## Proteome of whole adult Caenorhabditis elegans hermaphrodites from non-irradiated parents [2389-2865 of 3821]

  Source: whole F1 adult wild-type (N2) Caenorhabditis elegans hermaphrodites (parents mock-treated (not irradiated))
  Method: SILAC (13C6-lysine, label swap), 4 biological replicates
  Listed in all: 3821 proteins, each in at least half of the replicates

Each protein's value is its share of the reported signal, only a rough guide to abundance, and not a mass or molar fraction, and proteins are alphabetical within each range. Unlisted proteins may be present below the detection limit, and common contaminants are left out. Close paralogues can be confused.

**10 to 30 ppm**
  aak-2 (5'-AMP-activated protein kinase catalytic subunit alpha-2)
  aakb-2 (Protein AAKB-2)
  aat-9 (Protein AAT-9, isoform b)
  abt-4 (Protein ABT-4)
  acbp-5 (Protein ACBP-5)
  acl-2 (Putative 1-acyl-sn-glycerol-3-phosphate acyltransferase acl-2)
  acox-3 (Acyl-coenzyme A oxidase acox-3)
  agef-1 (Protein AGEF-1, isoform a)
  alh-5 (Aldehyde dehydrogenase)
  amt-1 (Putative ammonium transporter 1)
  arl-1 (ADP-ribosylation factor-like protein 1)
  arrd-14 (Protein ARRD-14)
  atg-4.1 (Cysteine protease atg-4.1)
  atgp-2 (Protein ATGP-2, isoform a)
  B0228.7 (S-methyl-5'-thioadenosine phosphorylase)
  B0261.1 (Protein B0261.1)
  B0464.6 (Uncharacterized protein B0464.6)
  B0564.2 (Protein B0564.2, isoform a)
  bca-2 (Protein BCA-2, isoform c)
  bud-31 (Protein BUD31 homolog)
  C01A2.4 (Protein C01A2.4)
  C01F1.1 (Protein C01F1.1)
  C01G10.9 (Methylthioribose-1-phosphate isomerase)
  C02B10.3 (EGF-like domain-containing protein C02B10.3)
  C05D11.5 (Putative hydroxypyruvate isomerase)
  C05D2.8 (Protein C05D2.8)
  C05D9.3 (Uncharacterized integrin beta-like protein C05D9.3)
  C08B11.9 (Uncharacterized protein C08B11.9)
  C08E8.4 (Protein C08E8.4)
  C08F11.12/Y45F10C.2 (UPF0375 protein C08F11.12)
  C16C10.2 (Probable U3 small nucleolar RNA-associated protein 11)
  C18C4.5 (Protein C18C4.5, isoform a)
  C18E9.5 (Protein C18E9.5)
  C24B9.3 (Protein C24B9.3, isoform a)
  C26F1.3 (Uncharacterized protein C26F1.3)
  C27F2.4 (Protein C27F2.4)
  C28G1.5 (Protein C28G1.5, isoform b)
  C30H6.9 (Protein C30H6.9)
  C34B2.5 (Protein C34B2.5)
  C36B7.6 (Protein C36B7.6)
  C44C10.9 (Protein C44C10.9, isoform b)
  C45G9.5 (Uncharacterized protein C45G9.5)
  C47E8.4 (Protein FAM50 homolog)
  C48B6.10 (Protein C48B6.10)
  C49C3.4 (Protein C49C3.4, isoform a)
  C49F5.7 (Protein C49F5.7)
  C52A10.1 (Protein C52A10.1)
  C55A6.4 (Protein C55A6.4)
  calu-2 (Protein CALU-2)
  cas-2 (Adenylyl cyclase-associated protein)
  ccr-4 (Protein CCR-4, isoform c)
  cdc-73 (Cell division cycle protein 73)
  cdd-1 (Protein CDD-1)
  cdl-1 (Histone RNA hairpin-binding protein)
  CELE_D1086.3 (Protein D1086.3)
  CELE_F01F1.15 (Protein F01F1.15)
  CELE_F02E9.10 (Protein F02E9.10, isoform b)
  CELE_F09E10.7 (Protein F09E10.7, isoform c)
  CELE_F10C1.9 (Protein F10C1.9, isoform a)
  CELE_F13B9.1 (Protein F13B9.1, isoform c)
  CELE_F17H10.2 (Protein F17H10.2, isoform b)
  CELE_F18C12.3 (Protein F18C12.3)
  CELE_F20A1.10 (Protein F20A1.10)
  CELE_F25D1.5 (Protein F25D1.5)
  CELE_F25G6.9 (Protein F25G6.9)
  CELE_F28C6.8 (Protein F28C6.8, isoform a)
  CELE_F30F8.9 (Protein F30F8.9, isoform a)
  CELE_F31D4.2 (Protein F31D4.2)
  CELE_F33G12.5 (Protein F33G12.5)
  CELE_F33G12.7 (Protein F33G12.7)
  CELE_F36A2.3 (Protein F36A2.3)
  CELE_F40G9.17 (Protein F40G9.17)
  CELE_F42G10.1 (Protein F42G10.1)
  CELE_F45F2.9 (Protein F45F2.9, isoform b)
  CELE_F47B7.2 (Sulfhydryl oxidase)
  CELE_F49C12.9 (Protein F49C12.9)
  CELE_F49D11.10 (Protein F49D11.10)
  CELE_F53F4.13 (Protein F53F4.13)
  CELE_F53H4.2 (Protein F53H4.2)
  CELE_F54A3.2 (Protein F54A3.2)
  CELE_F54C9.3 (Protein F54C9.3)
  CELE_F54D11.4 (Protein F54D11.4)
  CELE_F54F7.3 (Protein F54F7.3)
  CELE_F55A12.5 (Protein F55A12.5)
  CELE_F55F10.1 (Protein F55F10.1, isoform b)
  CELE_F55G11.4 (Protein F55G11.4)
  CELE_F57B10.5 (Protein F57B10.5)
  CELE_F58A6.1 (Protein F58A6.1)
  CELE_F59A2.2 (Protein F59A2.2, isoform a)
  CELE_H05C05.1 (Protein H05C05.1, isoform c)
  CELE_H06H21.8 (Protein H06H21.8, isoform a)
  CELE_H29C22.1 (Protein H29C22.1)
  CELE_H43I07.3 (Protein H43I07.3)
  CELE_K01D12.15 (Protein K01D12.15)
  CELE_K01D12.6 (Protein K01D12.6)
  CELE_K03B4.1 (Protein K03B4.1)
  CELE_K07C11.3 (Protein K07C11.3)
  CELE_K07F5.14 (Protein K07F5.14)
  CELE_K11D12.7 (Protein K11D12.7)
  CELE_K11H12.4 (Protein K11H12.4)
  CELE_M01B12.4 (Protein M01B12.4, isoform a)
  CELE_M04B2.4 (Protein M04B2.4)
  CELE_M05D6.2 (Protein M05D6.2)
  CELE_R148.5 (Protein R148.5, isoform b)
  CELE_R74.8 (Protein R74.8, isoform a)
  CELE_T01C3.2 (Transcription and mRNA export factor ENY2)
  CELE_T01D3.6 (Protein T01D3.6, isoform b)
  CELE_T01H8.2 (Protein T01H8.2)
  CELE_T05F1.2 (Protein T05F1.2)
  CELE_T08G11.4 (Protein T08G11.4, isoform b)
  CELE_T10F2.2 (Protein T10F2.2)
  CELE_T12A2.7 (Protein T12A2.7)
  CELE_T12G3.4 (Protein T12G3.4)
  CELE_T16G1.9 (Protein T16G1.9)
  CELE_T20F5.6 (Protein T20F5.6)
  CELE_T22B7.7 (Protein T22B7.7)
  CELE_T24A6.20 (Protein T24A6.20)
  CELE_T24G10.2 (Protein T24G10.2)
  CELE_T28F4.5 (Protein T28F4.5)
  CELE_W03F11.1 (Protein W03F11.1, isoform a)
  CELE_W09D12.1 (Protein W09D12.1)
  CELE_Y105E8A.3 (Protein Y105E8A.3)
  CELE_Y106G6H.14 (Protein Y106G6H.14)
  CELE_Y110A2AR.3 (Protein Y110A2AR.3, isoform a)
  CELE_Y111B2A.12 (Protein Y111B2A.12, isoform a)
  CELE_Y14H12B.1 (Protein Y14H12B.1, isoform b)
  CELE_Y17G7B.12 (Protein Y17G7B.12)
  CELE_Y23H5B.6 (Protein Y23H5B.6, isoform a)
  CELE_Y39A1A.3 (Protein Y39A1A.3)
  CELE_Y39G10AR.9 (Protein Y39G10AR.9, isoform a)
  CELE_Y41E3.7 (Protein Y41E3.7, isoform b)
  CELE_Y43F8C.7 (Protein Y43F8C.7)
  CELE_Y45F10D.4 (Protein Y45F10D.4)
  CELE_Y45F10D.7 (Protein Y45F10D.7)
  CELE_Y47A7.1 (Protein Y47A7.1)
  CELE_Y47D3A.29 (DNA polymerase)
  CELE_Y48A5A.3 (Protein Y48A5A.3, isoform a)
  CELE_Y48G9A.9 (Protein-tyrosine-phosphatase)
  CELE_Y49E10.16 (Protein Y49E10.16, isoform a)
  CELE_Y51H4A.15 (Protein Y51H4A.15)
  CELE_Y54G11A.17 (Protein Y54G11A.17)
  CELE_Y54G11A.3 (Protein Y54G11A.3)
  CELE_Y62H9A.3 (Protein Y62H9A.3)
  CELE_Y65B4A.8 (Protein Y65B4A.8)
  CELE_Y69A2AR.1 (Protein Y69A2AR.1, isoform d)
  CELE_Y69A2AR.21 (Protein Y69A2AR.21)
  CELE_Y69A2AR.28 (Protein Y69A2AR.28)
  CELE_Y71H2AM.20 (Serine/threonine-protein phosphatase 2A activator)
  CELE_Y73F8A.24 (Protein Y73F8A.24, isoform a)
  CELE_Y76B12C.3 (Protein Y76B12C.3, isoform a)
  CELE_Y87G2A.2 (Protein Y87G2A.2)
  CELE_Y92H12A.4 (Protein Y92H12A.4, isoform d)
  CELE_Y92H12A.5 (Protein Y92H12A.5, isoform a)
  CELE_Y92H12BL.4 (Protein Y92H12BL.4)
  CELE_Y94H6A.5 (Protein Y94H6A.5, isoform a)
  CELE_ZK1010.2 (Protein ZK1010.2)
  CELE_ZK1127.6 (Protein ZK1127.6)
  CELE_ZK228.4 (Protein ZK228.4, isoform c)
  CELE_ZK430.7 (Protein ZK430.7)
  chil-10 (Protein CHIL-10)
  cku-80 (ATP-dependent DNA helicase II subunit 2)
  clec-65 (Protein CLEC-65)
  clec-83 (Protein CLEC-83)
  clh-1 (Chloride channel protein)
  clp-4 (Calpain clp-4)
  cmtr-1 (Cap-specific mRNA (nucleoside-2'-O-)-methyltransferase 1)
  cnb-1 (Protein phosphatase 2B regulatory subunit cnb-1)
  col-63 (Protein COL-63)
  col-8 (Cuticle collagen 8)
  coq-3 (Protein COQ-3, isoform a)
  coq-4 (Ubiquinone biosynthesis protein coq-4, mitochondrial)
  cox-15 (Protein COX-15)
  cpf-1 (Protein CPF-1)
  cpi-1 (Cystatin cpi-1)
  cpna-1 (Copine family protein 1)
  cpr-1 (Gut-specific cysteine proteinase)
  ctr-9 (RNA polymerase-associated protein CTR9)
  cul-5 (Cullin-5)
  cyn-16 (Protein CYN-16)
  cyp-29a2 (Protein CYP-29A2)
  cyp-31a2 (Protein CYP-31A2)
  daf-18 (Phosphatidylinositol 3,4,5-trisphosphate 3-phosphatase and dual-specificity protein phosphatase daf-18)
  daf-25 (Dauer abnormal formation protein 25)
  dcn-1 (Defective in cullin neddylation protein 1)
  ddl-3 (Protein DDL-3, isoform b)
  ddo-3 (D-aspartate oxidase 3)
  dgn-1 (Protein DGN-1)
  dhs-20 (Protein DHS-20)
  dnc-4 (Protein DNC-4)
  dnj-23 (Protein DNJ-23)
  dnj-27 (Protein DNJ-27, isoform a)
  dod-23 (Protein DOD-23)
  dph-2 (2-(3-amino-3-carboxypropyl)histidine synthase subunit 2)
  dpm-1 (Protein DPM-1, isoform a)
  eak-7 (Protein EAK-7)
  eea-1 (Protein EEA-1, isoform b)
  efhd-1 (Protein EFHD-1, isoform a)
  egl-21 (Carboxypeptidase E)
  ekl-1 (Protein EKL-1)
  ent-1 (Equilibrative nucleoside transporter 1)
  ent-2 (Protein ENT-2)
  erl-1 (Erlin)
  ero-1 (Endoplasmic reticulum oxidoreductin-1)
  erv-46 (Protein ERV-46)
  exos-8 (Protein EXOS-8)
  exos-9 (Protein EXOS-9, isoform a)
  F10C2.4 (DNA polymerase delta catalytic subunit)
  F21D5.5 (Uncharacterized protein F21D5.5)
  F35C8.5 (Cholesterol 25-hydroxylase-like protein)
  F40F8.1 (UMP-CMP kinase 2)
  F44G4.1 (Brix domain-containing protein F44G4.1)
  faah-1 (Fatty acid amide hydrolase 1)
  fars-2 (Protein FARS-2, isoform c)
  fbxa-64 (Protein FBXA-64)
  fbxa-72 (Protein FBXA-72)
  fipp-1 (Protein FIPP-1)
  frh-1 (Frataxin, mitochondrial)
  frl-1 (Protein FRL-1)
  gba-1 (Putative glucosylceramidase 1)
  ggtb-1 (Probable geranylgeranyl transferase type-2 subunit beta)
  gln-6 (Protein GLN-6)
  glna-1 (Protein GLNA-1, isoform a)
  gls-1 (Germline survival defective-1)
  gly-3 (Polypeptide N-acetylgalactosaminyltransferase 3)
  gly-4 (Polypeptide N-acetylgalactosaminyltransferase 4)
  gly-5 (Polypeptide N-acetylgalactosaminyltransferase 5)
  gob-1 (Trehalose-phosphatase)
  gop-3 (SAM50-like protein gop-3)
  grld-1 (Protein GRLD-1, isoform b)
  gst-20 (Protein GST-20)
  gst-4 (Glutathione S-transferase 4)
  gstk-1 (Glutathione S-transferase kappa 1)
  haf-6 (Protein HAF-6, isoform b)
  hex-3 (Protein HEX-3)
  hint-3 (Protein HINT-3, isoform a)
  hmg-4 (FACT complex subunit SSRP1-A)
  hmgs-1 (Hydroxymethylglutaryl-CoA synthase)
  hmp-1 (Alpha-catenin-like protein hmp-1)
  hoe-1 (Zinc phosphodiesterase ELAC protein 2 homolog)
  homt-1 (Alpha N-terminal protein methyltransferase 1)
  hpl-2 (Chromobox protein homolog hpl-2)
  hpo-31 (Protein HPO-31)
  hpo-40 (Hypersensitive to pore-forming toxin protein 40)
  hpo-6 (Protein HPO-6)
  hrpf-2 (Protein HRPF-2, isoform a)
  hsp-16.48 (Heat shock protein Hsp-16.48/Hsp-16.49)
  ile-2 (Protein ILE-2)
  inx-13 (Innexin)
  inx-15 (Innexin)
  inx-16 (Innexin-16)
  inx-8 (Innexin-8)
  ipp-5 (Probable type I inositol 1,4,5-trisphosphate 5-phosphatase)
  jmjd-5 (Protein JMJD-5)
  K02C4.3 (Probable ubiquitin carboxyl-terminal hydrolase K02C4.3)
  K12H4.5 (Uncharacterized protein K12H4.5)
  kgb-1 (GLH-binding kinase 1)
  lcmt-1 (Leucine carboxyl methyltransferase 1)
  lec-12 (Galectin)
  leo-1 (RNA polymerase-associated protein LEO1)
  let-268 (Multifunctional procollagen lysine hydroxylase and glycosyltransferase)
  let-858 (Pre-mRNA-splicing factor CWC22 homolog)
  lin-33 (Protein LIN-33, isoform a)
  lin-5 (Spindle apparatus protein lin-5)
  lron-9 (Protein LRON-9, isoform b)
  lrp-1 (Low-density lipoprotein receptor-related protein)
  lst-3 (Protein LST-3, isoform c)
  M142.8 (Protein-lysine N-methyltransferase M142.8)
  mak-2 (MAP kinase-activated protein kinase mak-2)
  map-1 (Methionine aminopeptidase 1)
  mboa-6 (Lysophospholipid acyltransferase 5)
  mca-1 (Plasma membrane calcium-transporting ATPase mca-1)
  mct-2 (Protein MCT-1)
  mct-4 (Protein MCT-4, isoform a)
  mdf-1 (MAD (Yeast Mitosis arrest DeFicient) related)
  mdt-9 (Protein MDT-9, isoform b)
  mfap-1 (Microfibrillar-associated protein 1)
  mif-1 (Protein MIF-1)
  mrp-7 (Multidrug resistance protein mrp-7)
  mrpl-1 (Protein MRPL-1)
  mrpl-11 (Large ribosomal subunit protein uL11m)
  mrpl-15 (Protein MRPL-15)
  mrpl-19 (Large ribosomal subunit protein bL19m)
  mrpl-39 (Protein MRPL-39)
  mrpl-42 (Large ribosomal subunit protein mL42)
  mrpl-49 (Large ribosomal subunit protein mL49)
  mrps-18a (Protein MRPS-18A)
  msh-2 (Protein MSH-2)
  myo-6 (Protein MYO-6, isoform a)
  natc-1 (Protein T23B12.4)
  ncbp-2 (Nuclear cap-binding protein subunit 2)
  ndx-6 (Putative nudix hydrolase 6)
  ndx-7 (Putative nudix hydrolase 7)
  npp-14 (Nuclear pore complex protein 14)
  npp-18 (Nucleoporin SEH1)
  npp-19 (Nucleoporin NUP35)
  npp-24 (Protein npp-24)
  npp-4 (Protein NPP-4)
  npp-5 (Nuclear pore complex protein 5)
  nrd-1 (Protein NRD-1)
  ntl-2 (Protein NTL-2, isoform c)
  ntl-9 (Protein NTL-9)
  oma-1/moe-3/oma-2 (CCCH-type zinc finger protein oma-1)
  pdcd-2 (Protein PDCD-2, isoform a)
  pes-7 (Protein PES-7)
  pfkb-1.2 (6-phosphofructo-2-kinase/fructose-2,6-bisphosphatase)
  phm-2 (Pharyngeal muscle protein 2)
  plc-4 (Phosphoinositide phospholipase C)
  pld-1 (Phospholipase D)
  pmk-1 (Mitogen-activated protein kinase pmk-1)
  ppfr-4 (Serine/threonine-protein phosphatase 4 regulatory subunit ppfr-4)
  ppk-2 (Protein PPK-2)
  praf-3 (Protein PRAF-3, isoform b)
  prmt-3 (Protein PRMT-3, isoform a)
  pro-3 (Protein SDA1 homolog)
  prpf-4 (Protein PRPF-4, isoform b)
  prx-14 (Protein PRX-14)
  psd-1 (Phosphatidylserine decarboxylase proenzyme, mitochondrial)
  psmd-9 (Probable 26S proteasome non-ATPase regulatory subunit 9)
  pud-4 (Protein PUD-4, isoform b)
  pus-1 (tRNA pseudouridine synthase)
  pycr-4 (Putative pyrroline-5-carboxylate reductase 4)
  R107.2 (ATP-dependent (S)-NAD(P)H-hydrate dehydratase)
  R151.8A (Protein R151.10)
  rab-18 (Ras-related protein Rab-18)
  rab-6.1 (Ras-related protein rab-6.1)
  rad-8 (Reticulon-4-interacting protein 1, mitochondrial)
  rfl-1 (NEDD8-activating enzyme E1 catalytic subunit)
  rfp-1 (E3 ubiquitin-protein ligase bre-1)
  rha-1 (ATP-dependent RNA helicase A)
  rha-2 (Putative ATP-dependent RNA helicase rha-2)
  riok-1 (Serine/threonine-protein kinase RIO1)
  rme-2 (Protein RME-2, isoform b)
  rnp-3 (Protein RNP-3, isoform a)
  rnp-5 (Protein RNP-5)
  rnp-6 (Poly(U)-binding-splicing factor rnp-6)
  rsd-6 (Protein RSD-6)
  rskn-2 (Putative ribosomal protein S6 kinase alpha-2)
  rsr-1 (Protein RSR-1)
  rtfo-1 (RNA polymerase-associated protein RTF1 homolog)
  sac-1 (Protein SAC-1)
  sdz-27 (Protein SDZ-27)
  sec-31 (Protein SEC-31)
  sel-1 (Protein SEL-1)
  sel-2 (Putative neurobeachin homolog)
  sel-9 (Suppressor/enhancer of lin-12 protein 9)
  selt-1.1 (Thioredoxin reductase-like selenoprotein T homolog selt-1.1)
  skpo-3 (Protein SKPO-3, isoform b)
  sluh-7 (Pre-mRNA-splicing factor SLU7)
  smg-3 (Protein SMG-3, isoform a)
  smk-1 (Protein SMK-1, isoform a)
  sna-2 (Protein SNA-2)
  snpn-1 (SNAPIN protein homolog)
  snrp-3 (U1 small nuclear ribonucleoprotein C)
  snu-23 (Putative zinc finger matrin-type protein snu-23)
  spp-2 (Protein SPP-2)
  ssp-31 (Sperm-specific class P protein 31)
  ssp-34 (Sperm-specific class P protein 34)
  ssp-35 (Protein SSP-35)
  sth-1 (Novel protein)
  sto-1 (Stomatin-1)
  strl-1 (Steroidogenic acute regulatory-like protein 1)
  suf-1 (Protein SUF-1)
  sun-1 (Sun domain-containing protein 1)
  swd-2.2 (Protein SWD-2.2)
  swsn-2.2 (SWI/SNF chromatin-remodeling accessory subunit 2)
  tac-1 (Transforming acid coiled-coil-containing protein 1)
  tag-297 (Protein TAG-297)
  tag-96 (Protein TAG-96, isoform a)
  tat-1 (Phospholipid-transporting ATPase tat-1)
  tatn-1 (Tyrosine aminotransferase)
  tps-1 (Alpha,alpha-trehalose-phosphate synthase [UDP-forming] 1)
  tram-1 (Translocating chain-associated membrane protein)
  tric-1B.1 (Trimeric intracellular cation channel type 1B.1)
  ttc-36 (Tetratricopeptide repeat protein 36)
  ttr-26 (Protein TTR-26)
  ttr-31 (Protein TTR-31)
  ttr-41 (Protein TTR-41)
  tyms-1 (Protein TYMS-1)
  ubr-1 (E3 ubiquitin-protein ligase ubr-1)
  ubxn-3 (UBX domain-containing protein 3)
  ubxn-4 (UBX domain-containing protein 4)
  ufbp-1 (DDRGK domain-containing protein 1)
  ufd-2 (Ubiquitin conjugation factor E4 ufd-2)
  ugt-23 (Protein UGT-23, isoform a)
  ugt-47 (Putative UDP-glucuronosyltransferase ugt-47)
  unc-25 (Protein UNC-25, isoform b)
  unc-33 (Protein unc-33)
  unc-59 (Protein UNC-59)
  unc-61 (Protein UNC-61, isoform b)
  unc-64 (Syntaxin-1A homolog)
  usp-39 (Protein USP-39)
  vars-1 (Protein VARS-1)
  vps-24 (Protein VPS-24)
  vps-25 (Protein VPS-25)
  vps-26 (Vacuolar protein sorting-associated protein 26)
  vps-60 (Protein VPS-60)
  wdfy-2 (WD repeat and FYVE domain-containing protein 2)
  Y54E10A.11 (E3 ubiquitin-protein ligase listerin)
  Y92H12BL.1 (Threonylcarbamoyladenosine tRNA methylthiotransferase)
  yif-1 (Protein YIF-1, isoform a)
  ZC434.4 (Ribosomal RNA-processing protein 7 homolog)
  ZK1098.4 (Translation initiation factor eIF2B subunit alpha)
  ZK1236.5 (Uncharacterized protein ZK1236.5)
  ZK353.9 (PITH domain-containing protein ZK353.9)
  ZK632.9 (Uncharacterized protein ZK632.9)

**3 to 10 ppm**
  arx-5 (Probable actin-related protein 2/3 complex subunit 3)
  B0024.10 (Protein B0024.10)
  B0564.7 (Protein B0564.7, isoform a)
  C29G2.6 (Uncharacterized protein C29G2.6)
  C37H5.5 (Nucleolar complex protein 3 homolog)
  C46C2.2 (Protein C46C2.2)
  C50D2.9 (Protein C50D2.9)
  CELE_F21C10.9 (Protein F21C10.9)
  CELE_F35F10.5 (Protein F35F10.5)
  CELE_F40F12.7 (Protein F40F12.7)
  CELE_F42F12.4 (1,2-dihydroxy-3-keto-5-methylthiopentene dioxygenase)
  CELE_F44E2.10 (Protein F44E2.10)
  CELE_F52C12.2 (Probable ribosome biogenesis protein CELE_F52C12.2)
  CELE_F52E4.5 (Protein F52E4.5)
  CELE_F53H1.4 (Protein F53H1.4, isoform b)
  CELE_F57H12.6 (Protein F57H12.6)
  CELE_F59B1.8 (Protein F59B1.8)
  CELE_K02B7.3 (Protein K02B7.3, isoform b)
  CELE_K10C3.5 (Protein K10C3.5, isoform a)
  CELE_M01H9.3 (Protein M01H9.3, isoform c)
  CELE_T09B4.2 (Protein T09B4.2)
  CELE_T10G3.3 (Protein T10G3.3)
  CELE_T20G5.9 (Protein T20G5.9)
  CELE_T28C6.7 (Protein T28C6.7, isoform b)
  CELE_W01B11.6 (Protein W01B11.6, isoform a)
  CELE_Y119D3B.21 (Protein Y119D3B.21)
  CELE_Y43F4B.10 (Protein Y43F4B.10)
  CELE_Y48C3A.14 (DNA topoisomerase)
  CELE_Y48C3A.20 (Protein Y48C3A.20)
  CELE_Y58A7A.1 (Protein Y58A7A.1, isoform b)
  CELE_Y66D12A.19 (Protein Y66D12A.19)
  CELE_ZK856.8 (Protein ZK856.8)
  cku-70 (Protein CKU-70)
  clec-66 (Protein CLEC-66)
  clp-7 (Protein CLP-7, isoform a)
  crn-3 (Exosome complex component 10 homolog)
  cyn-4 (Peptidyl-prolyl cis-trans isomerase 4)
  ddx-23 (Protein DDX-23)
  dnj-10 (DnaJ homolog dnj-10)
  dro-1 (Protein DRO-1)
  ech-8 (Protein ECH-8)
  exl-1 (Chloride intracellular channel exl-1)
  F22B5.10 (Calcium load-activated calcium channel homolog)
  hpo-35 (Protein HPO-35)
  hrg-7 (Aspartic protease 10)
  hsp-16.1 (Heat shock protein Hsp-16.1/Hsp-16.11)
  kcc-2 (Protein KCC-2, isoform e)
  lim-9 (Protein LIM-9, isoform d)
  lnkn-1 (Protein linkin)
  mec-5 (MEC-5)
  mel-28 (Protein mel-28)
  mlt-11 (Protein MLT-11, isoform a)
  mms-19 (Protein MMS-19)
  mrpl-10 (Protein MRPL-10)
  mrps-12 (Protein MRPS-12)
  ora-1 (Protein ORA-1)
  pafo-1 (RNA polymerase II-associated factor 1 homolog)
  ppgn-1 (Paraplegin)
  riok-2 (Serine/threonine-protein kinase RIO2)
  rsp-7 (Probable splicing factor, arginine/serine-rich 7)
  sek-1 (Dual specificity mitogen-activated protein kinase kinase sek-1)
  smn-1 (Protein SMN-1, isoform a)
  spas-1 (Spastin homolog)
  srp-1 (Protein SRP-1)
  tag-131 (Neuferricin homolog)
  trd-1 (Tetratricopeptide repeat-containing protein trd-1)
  ttr-32 (Protein TTR-32)
  ugt-2 (Protein UGT-2)
  ver-3 (Tyrosine-protein kinase receptor ver-3)
  vms-1 (tRNA endonuclease vms-1)
  Y57A10A.29 (Succinate dehydrogenase assembly factor 2, mitochondrial)
  ZK686.2 (Putative ATP-dependent RNA helicase ZK686.2)